Nitrososphaera viennensis NVIE_014350 – Uncharacterized protein [A0A060HQ49]

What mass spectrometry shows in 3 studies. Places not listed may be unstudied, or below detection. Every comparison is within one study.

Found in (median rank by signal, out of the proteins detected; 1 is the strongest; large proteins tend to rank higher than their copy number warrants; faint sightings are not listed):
- cultured cells: no. 430 of 1100 (2 studies, 210 to 660)

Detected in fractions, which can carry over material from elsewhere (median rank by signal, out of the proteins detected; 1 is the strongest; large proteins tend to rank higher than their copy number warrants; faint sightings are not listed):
- cultured cells, membranes: no. 45 of 530 (1 study)

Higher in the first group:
- Nitrososphaera viennensis strain EN76 cultures; 0.1 mM vs 2 mM inorganic carbon, with catalase: 1.7× (n=9)
- Nitrososphaera viennensis strain EN76 cultures; 0 mM vs 0.25 mM inorganic carbon, with pyruvate: 2.4× (n=5)